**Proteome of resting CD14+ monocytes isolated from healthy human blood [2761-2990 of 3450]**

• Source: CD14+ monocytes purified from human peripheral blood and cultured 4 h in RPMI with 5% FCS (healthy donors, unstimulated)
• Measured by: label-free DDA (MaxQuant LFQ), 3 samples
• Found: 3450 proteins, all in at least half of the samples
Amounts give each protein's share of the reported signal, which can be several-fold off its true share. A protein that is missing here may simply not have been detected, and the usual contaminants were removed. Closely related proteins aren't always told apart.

2761. CD2BP2 (CD2 antigen cytoplasmic tail-binding protein 2)	7.2 ppm
2762. CD163 (Scavenger receptor cysteine-rich type 1 protein M130)	7.2 ppm
2763. EML3 (Echinoderm microtubule-associated protein-like 3)	7.2 ppm
2764. KIF13A (Kinesin-like protein KIF13A)	7.1 ppm
2765. LCMT1 (Leucine carboxyl methyltransferase 1)	7.1 ppm
2766. UBXN6 (UBX domain-containing protein 6)	7.1 ppm
2767. TOR4A (Torsin-4A)	7.1 ppm
2768. CDKN1B (Cyclin-dependent kinase inhibitor 1B)	7.1 ppm
2769. LST1 (Leukocyte-specific transcript 1 protein)	7.1 ppm
2770. NLN (Neurolysin, mitochondrial)	7.1 ppm
2771. BCCIP (BRCA2 and CDKN1A-interacting protein)	7.1 ppm
2772. RNF7 (RING-box protein 2)	7.1 ppm
2773. ARSA (Arylsulfatase A)	7.1 ppm
2774. ADK (Adenosine kinase)	7.1 ppm
2775. MKKS (Alternative protein MKKS)	7 ppm
2776. RANBP9 (Ran-binding protein 9)	7 ppm
2777. EHD3 (EH domain-containing protein 3)	7 ppm
2778. RALA (Ras-related protein Ral-A)	7 ppm
2779. EIF2B5 (Translation initiation factor eIF2B subunit epsilon)	7 ppm
2780. LPCAT1 (Lysophosphatidylcholine acyltransferase 1)	7 ppm
2781. CPSF2 (Cleavage and polyadenylation specificity factor subunit 2)	7 ppm
2782. TUBB4A (Tubulin beta-4A chain)	6.9 ppm
2783. EXOC1 (Exocyst complex component 1)	6.9 ppm
2784. OTULINL (Inactive ubiquitin thioesterase OTULINL)	6.9 ppm
2785. FOSB (Protein FosB)	6.9 ppm
2786. GGA1 (ADP-ribosylation factor-binding protein GGA1)	6.9 ppm
2787. THUMPD1 (THUMP domain-containing protein 1)	6.9 ppm
2788. LRBA (Lipopolysaccharide-responsive and beige-like anchor protein)	6.9 ppm
2789. CD180 (CD180 antigen)	6.9 ppm
2790. MAPK7 (Mitogen-activated protein kinase 7)	6.9 ppm
2791. FAM91A1 (Protein FAM91A1)	6.8 ppm
2792. BRD7 (Bromodomain-containing protein 7)	6.8 ppm
2793. MTMR6 (Phosphatidylinositol-3,5-bisphosphate 3-phosphatase MTMR6)	6.8 ppm
2794. LYSMD2 (LysM and putative peptidoglycan-binding domain-containing protein 2)	6.8 ppm
2795. MOB2 (MOB kinase activator 2)	6.8 ppm
2796. EMC3 (ER membrane protein complex subunit 3)	6.8 ppm
2797. PTPN7 (Tyrosine-protein phosphatase non-receptor type 7)	6.8 ppm
2798. CRNKL1 (Crooked neck-like protein 1)	6.8 ppm
2799. NMI (N-myc-interactor)	6.8 ppm
2800. ALG5 (Dolichyl-phosphate beta-glucosyltransferase)	6.8 ppm
2801. UBE3C (Ubiquitin-protein ligase E3C)	6.7 ppm
2802. STX16 (Syntaxin-16)	6.7 ppm
2803. MBOAT7 (Membrane-bound acylglycerophosphatidylinositol O-acyltransferase MBOAT7)	6.7 ppm
2804. PIP4P2 (Type 2 phosphatidylinositol 4,5-bisphosphate 4-phosphatase)	6.7 ppm
2805. SGPL1 (Sphingosine-1-phosphate lyase 1)	6.7 ppm
2806. NCK1 (SH2/SH3 adapter protein NCK1)	6.7 ppm
2807. CPSF1 (Cleavage and polyadenylation specificity factor subunit 1)	6.7 ppm
2808. OVCA2 (Esterase OVCA2)	6.7 ppm
2809. ABI3 (ABI gene family member 3)	6.7 ppm
2810. HTT (Huntingtin)	6.7 ppm
2811. TICAM2/TMED7 (TIR domain-containing adapter molecule 2)	6.7 ppm
2812. MTCH2 (Mitochondrial carrier homolog 2)	6.7 ppm
2813. MRPS26 (Small ribosomal subunit protein mS26)	6.7 ppm
2814. FIS1 (Mitochondrial fission 1 protein)	6.6 ppm
2815. ENDOD1 (Endonuclease domain-containing 1 protein)	6.6 ppm
2816. RFTN1 (Raftlin)	6.6 ppm
2817. PDK3 ([Pyruvate dehydrogenase (acetyl-transferring)] kinase isozyme 3, mitochondrial)	6.6 ppm
2818. TAF9 (Transcription initiation factor TFIID subunit 9)	6.6 ppm
2819. CYTH1 (Cytohesin-1)	6.6 ppm
2820. MRPL40 (Large ribosomal subunit protein mL40)	6.6 ppm
2821. SEMA4A (Semaphorin-4A)	6.6 ppm
2822. NIT1 (Deaminated glutathione amidase)	6.6 ppm
2823. N4BP1 (NEDD4-binding protein 1)	6.6 ppm
2824. TBL1XR1 (F-box-like/WD repeat-containing protein TBL1XR1)	6.6 ppm
2825. LRRC40 (Leucine-rich repeat-containing protein 40)	6.6 ppm
2826. RBM26 (RNA-binding protein 26)	6.6 ppm
2827. PNKD (Probable thioesterase PNKD)	6.6 ppm
2828. SCYL2 (SCY1-like protein 2)	6.6 ppm
2829. PPP2R1B (Serine/threonine-protein phosphatase 2A 65 kDa regulatory subunit A beta isoform)	6.6 ppm
2830. WDR33 (pre-mRNA 3' end processing protein WDR33)	6.6 ppm
2831. SSU72 (RNA polymerase II subunit A C-terminal domain phosphatase SSU72)	6.6 ppm
2832. CLPX (ATP-dependent clpX-like chaperone, mitochondrial)	6.5 ppm
2833. CRTC3 (CREB-regulated transcription coactivator 3)	6.5 ppm
2834. SPARC (SPARC)	6.5 ppm
2835. ISOC1 (Isochorismatase domain-containing protein 1)	6.5 ppm
2836. PM20D2 (Xaa-Arg dipeptidase)	6.4 ppm
2837. ZFR (Zinc finger RNA-binding protein)	6.4 ppm
2838. SIPA1L1 (Signal-induced proliferation-associated 1-like protein 1)	6.4 ppm
2839. MINDY1 (Ubiquitin carboxyl-terminal hydrolase MINDY-1)	6.4 ppm
2840. TRIM22 (E3 ubiquitin-protein ligase TRIM22)	6.4 ppm
2841. NUDT1 (Oxidized purine nucleoside triphosphate hydrolase)	6.4 ppm
2842. C16orf54 (Transmembrane protein C16orf54)	6.4 ppm
2843. SEC24B (Protein transport protein Sec24B)	6.4 ppm
2844. MBP (Myelin basic protein)	6.4 ppm
2845. RGCC (Regulator of cell cycle RGCC)	6.3 ppm
2846. MFN2 (Mitofusin-2)	6.3 ppm
2847. BPNT1 (3'(2'),5'-bisphosphate nucleotidase 1)	6.3 ppm
2848. FECH (Ferrochelatase, mitochondrial)	6.3 ppm
2849. FRG1 (Protein FRG1)	6.3 ppm
2850. ATAD2B (ATPase family AAA domain-containing protein 2B)	6.3 ppm
2851. DENND1C (DENN domain-containing protein 1C)	6.3 ppm
2852. OAT (Ornithine aminotransferase, mitochondrial)	6.3 ppm
2853. IPO9 (Importin-9)	6.3 ppm
2854. CEP131 (Centrosomal protein of 131 kDa)	6.3 ppm
2855. PPP2R5E (Serine/threonine-protein phosphatase 2A 56 kDa regulatory subunit epsilon isoform)	6.3 ppm
2856. CLIC2 (Chloride intracellular channel protein 2)	6.3 ppm
2857. RAB35 (Ras-related protein Rab-35)	6.3 ppm
2858. FAF1 (FAS-associated factor 1)	6.3 ppm
2859. DGLUCY (D-glutamate cyclase, mitochondrial)	6.3 ppm
2860. CRTC1 (CREB-regulated transcription coactivator 1)	6.2 ppm
2861. ZW10 (Centromere/kinetochore protein zw10 homolog)	6.2 ppm
2862. EFL1 (Elongation factor-like GTPase 1)	6.2 ppm
2863. GALE (UDP-glucose 4-epimerase)	6.2 ppm
2864. AP3B1 (AP-3 complex subunit beta-1)	6.2 ppm
2865. COPS7A (COP9 signalosome complex subunit 7a)	6.2 ppm
2866. STRIP1 (Striatin-interacting protein 1)	6.2 ppm
2867. POU2F1/POU2F3 (POU domain, class 2, transcription factor 1)	6.2 ppm
2868. GOSR2 (Golgi SNAP receptor complex member 2)	6.2 ppm
2869. YME1L1 (ATP-dependent zinc metalloprotease YME1L1)	6.2 ppm
2870. IRF8 (Interferon regulatory factor 8)	6.2 ppm
2871. BCKDK (Branched-chain alpha-ketoacid dehydrogenase kinase)	6.2 ppm
2872. MEAK7 (MTOR-associated protein MEAK7)	6.2 ppm
2873. GPAT3 (Glycerol-3-phosphate acyltransferase 3)	6.2 ppm
2874. NLRX1 (NLR family member X1)	6.2 ppm
2875. NCBP1 (Nuclear cap-binding protein subunit 1)	6.1 ppm
2876. MIDEAS (Mitotic deacetylase-associated SANT domain protein)	6.1 ppm
2877. THOC6 (THO complex subunit 6)	6.1 ppm
2878. PPP1CB (Serine/threonine-protein phosphatase PP1-beta catalytic subunit)	6.1 ppm
2879. MRPL52 (Large ribosomal subunit protein mL52)	6.1 ppm
2880. PIGBOS1 (Protein PIGBOS1)	6.1 ppm
2881. EPB41L2 (Band 4.1-like protein 2)	6.1 ppm
2882. GBP4 (Guanylate-binding protein 4)	6.1 ppm
2883. HERC4 (Probable E3 ubiquitin-protein ligase HERC4)	6.1 ppm
2884. ZBTB7A (Zinc finger and BTB domain-containing protein 7A)	6.1 ppm
2885. WAC (WW domain-containing adapter protein with coiled-coil)	6.1 ppm
2886. RBCK1 (RanBP-type and C3HC4-type zinc finger-containing protein 1)	6 ppm
2887. GBF1 (Golgi-specific brefeldin A-resistance guanine nucleotide exchange factor 1)	6 ppm
2888. RNF113A (E3 ubiquitin-protein ligase RNF113A)	6 ppm
2889. PLGRKT (Plasminogen receptor (KT))	6 ppm
2890. PPIG (Peptidyl-prolyl cis-trans isomerase G)	6 ppm
2891. IPCEF1/CNK3/IPCEF1 (Interactor protein for cytohesin exchange factors 1)	6 ppm
2892. NACAD (NAC-alpha domain-containing protein 1)	6 ppm
2893. DHRS4 (Dehydrogenase/reductase SDR family member 4)	6 ppm
2894. NIF3L1 (NIF3-like protein 1)	6 ppm
2895. RGS3 (Regulator of G-protein signaling 3)	6 ppm
2896. TGFB1 (Transforming growth factor beta-1 proprotein)	6 ppm
2897. PLOD1 (Procollagen-lysine,2-oxoglutarate 5-dioxygenase 1)	6 ppm
2898. H1-1 (Histone H1.1)	5.9 ppm
2899. CENPB (Major centromere autoantigen B)	5.9 ppm
2900. ADAP1 (Arf-GAP with dual PH domain-containing protein 1)	5.9 ppm
2901. ANO6 (Anoctamin-6)	5.9 ppm
2902. PDP1 ([Pyruvate dehydrogenase [acetyl-transferring]]-phosphatase 1, mitochondrial)	5.9 ppm
2903. RSF1 (Remodeling and spacing factor 1)	5.9 ppm
2904. UBXN7 (UBX domain-containing protein 7)	5.9 ppm
2905. PDIA5 (Protein disulfide-isomerase A5)	5.9 ppm
2906. C5AR1 (C5a anaphylatoxin chemotactic receptor 1)	5.9 ppm
2907. ZFYVE16 (Zinc finger FYVE domain-containing protein 16)	5.9 ppm
2908. PFKP (ATP-dependent 6-phosphofructokinase, platelet type)	5.8 ppm
2909. ZNF148 (Zinc finger protein 148)	5.8 ppm
2910. MGAT1 (Alpha-1,3-mannosyl-glycoprotein 2-beta-N-acetylglucosaminyltransferase)	5.8 ppm
2911. ATXN2 (Ataxin-2)	5.8 ppm
2912. TNIP2 (TNFAIP3-interacting protein 2)	5.8 ppm
2913. ARGLU1 (Arginine and glutamate-rich protein 1)	5.8 ppm
2914. APLP2 (Amyloid beta precursor like protein 2)	5.8 ppm
2915. MTA1 (Metastasis-associated protein MTA1)	5.8 ppm
2916. HLA-F (HLA class I histocompatibility antigen, alpha chain F)	5.8 ppm
2917. TAF6 (Transcription initiation factor TFIID subunit 6)	5.7 ppm
2918. FTSJ3 (pre-rRNA 2'-O-ribose RNA methyltransferase FTSJ3)	5.7 ppm
2919. LIN7C (Protein lin-7 homolog C)	5.7 ppm
2920. TPRKB (EKC/KEOPS complex subunit TPRKB)	5.7 ppm
2921. TTC9C (Tetratricopeptide repeat protein 9C)	5.7 ppm
2922. RBM5 (RNA-binding protein 5)	5.7 ppm
2923. MRPL14 (Large ribosomal subunit protein uL14m)	5.7 ppm
2924. NME3 (Nucleoside diphosphate kinase 3)	5.7 ppm
2925. PRCC (Proline-rich protein PRCC)	5.7 ppm
2926. SKIC8 (Superkiller complex protein 8)	5.6 ppm
2927. MCM5 (DNA replication licensing factor MCM5)	5.6 ppm
2928. RB1 (Retinoblastoma-associated protein)	5.6 ppm
2929. MAP3K2 (Mitogen-activated protein kinase kinase kinase 2)	5.6 ppm
2930. ERC1 (ELKS/Rab6-interacting/CAST family member 1)	5.6 ppm
2931. SUDS3 (Sin3 histone deacetylase corepressor complex component SDS3)	5.6 ppm
2932. ZNF330 (Zinc finger protein 330)	5.6 ppm
2933. AARS2 (Alanine--tRNA ligase, mitochondrial)	5.6 ppm
2934. MPHOSPH10 (U3 small nucleolar ribonucleoprotein protein MPP10)	5.6 ppm
2935. PDCL3 (Phosducin-like protein 3)	5.6 ppm
2936. LYST (Lysosomal-trafficking regulator)	5.6 ppm
2937. PRPF38A (Pre-mRNA-splicing factor 38A)	5.6 ppm
2938. PGAM5 (Serine/threonine-protein phosphatase PGAM5, mitochondrial)	5.6 ppm
2939. VPS26B (Vacuolar protein sorting-associated protein 26B)	5.5 ppm
2940. USE1 (Vesicle transport protein USE1)	5.5 ppm
2941. VPS16 (Vacuolar protein sorting-associated protein 16 homolog)	5.5 ppm
2942. C2CD5 (C2 domain-containing protein 5)	5.5 ppm
2943. PDPK1/PDPK2P (3-phosphoinositide-dependent protein kinase 1)	5.5 ppm
2944. SLC4A2 (Anion exchange protein 2)	5.5 ppm
2945. TLR8 (Toll-like receptor 8)	5.5 ppm
2946. VPS8 (Vacuolar protein sorting-associated protein 8 homolog)	5.5 ppm
2947. SOAT1 (Sterol O-acyltransferase 1)	5.5 ppm
2948. PTPN2 (Tyrosine-protein phosphatase non-receptor type 2)	5.5 ppm
2949. CARD19 (Caspase recruitment domain-containing protein 19)	5.5 ppm
2950. NKAP (NF-kappa-B-activating protein)	5.4 ppm
2951. FGD4 (FYVE, RhoGEF and PH domain-containing protein 4)	5.4 ppm
2952. DHODH (Dihydroorotate dehydrogenase (quinone), mitochondrial)	5.4 ppm
2953. TUBGCP3 (Gamma-tubulin complex component 3)	5.4 ppm
2954. RTF2 (Replication termination factor 2)	5.4 ppm
2955. ZZEF1 (Zinc finger ZZ-type and EF-hand domain-containing protein 1)	5.4 ppm
2956. NEDD8-MDP1 (Magnesium-dependent phosphatase 1)	5.4 ppm
2957. PXK (PX domain-containing protein kinase-like protein)	5.4 ppm
2958. PHACTR2 (Phosphatase and actin regulator 2)	5.3 ppm
2959. RIPOR1 (Rho family-interacting cell polarization regulator 1)	5.3 ppm
2960. DOCK5 (Dedicator of cytokinesis protein 5)	5.3 ppm
2961. ZDHHC20 (Palmitoyltransferase ZDHHC20)	5.3 ppm
2962. CLCC1 (Chloride channel CLIC-like protein 1)	5.3 ppm
2963. RPL36A/RPL36AL (Large ribosomal subunit protein eL42)	5.3 ppm
2964. SP110 (Sp110 nuclear body protein)	5.3 ppm
2965. CHKB (Choline/ethanolamine kinase)	5.3 ppm
2966. MRPL4 (Large ribosomal subunit protein uL4m)	5.3 ppm
2967. VPS53 (Vacuolar protein sorting-associated protein 53 homolog)	5.3 ppm
2968. AAMP (Angio-associated migratory cell protein)	5.2 ppm
2969. SMIM20 (Small integral membrane protein 20)	5.2 ppm
2970. SDF2 (Stromal cell-derived factor 2)	5.2 ppm
2971. RYBP (RING1 and YY1-binding protein)	5.2 ppm
2972. OXSM (3-oxoacyl-[acyl-carrier-protein] synthase, mitochondrial)	5.2 ppm
2973. ETV3 (ETS translocation variant 3)	5.2 ppm
2974. LRRC8D (Volume-regulated anion channel subunit LRRC8D)	5.2 ppm
2975. INF2 (Inverted formin-2)	5.2 ppm
2976. BPI (Bactericidal permeability-increasing protein)	5.2 ppm
2977. HINT3 (Adenosine 5'-monophosphoramidase HINT3)	5.2 ppm
2978. RAB9A (Ras-related protein Rab-9A)	5.2 ppm
2979. PCYT2 (Ethanolamine-phosphate cytidylyltransferase)	5.2 ppm
2980. KMT2D (Histone-lysine N-methyltransferase 2D)	5.2 ppm
2981. MBD1 (Methyl-CpG-binding domain protein 1)	5.2 ppm
2982. HEATR5B (HEAT repeat-containing protein 5B)	5.2 ppm
2983. INPP4A (Inositol polyphosphate-4-phosphatase type I A)	5.2 ppm
2984. PPFIA1 (Liprin-alpha-1)	5.1 ppm
2985. JAK2 (Tyrosine-protein kinase JAK2)	5.1 ppm
2986. DNTTIP1 (Deoxynucleotidyltransferase terminal-interacting protein 1)	5.1 ppm
2987. SLC35F6 (Solute carrier family 35 member F6)	5.1 ppm
2988. SNX17 (Sorting nexin-17)	5.1 ppm
2989. DSN1 (Kinetochore-associated protein DSN1 homolog)	5.1 ppm
2990. MPHOSPH8 (M-phase phosphoprotein 8)	5.1 ppm